EHHADH (Enoyl-CoA hydratase and 3-hydroxyacyl CoA dehydrogenase) in Chlorocebus sabaeus [A0A0D9RND5]

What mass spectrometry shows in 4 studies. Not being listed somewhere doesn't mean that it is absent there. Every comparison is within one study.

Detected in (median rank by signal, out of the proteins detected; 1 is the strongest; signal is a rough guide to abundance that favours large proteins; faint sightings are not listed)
- COS-7 cells | rank 1900 of 7900 (1 study)
- Vero E6 cells (Chlorocebus sabaeus with Severe acute respiratory syndrome coronavirus 2) | rank 1600 of 4400 (3 studies, 760 to 1900)
- Vero E6 cells | rank 1800 of 5100 (2 studies, 1800 to 1900)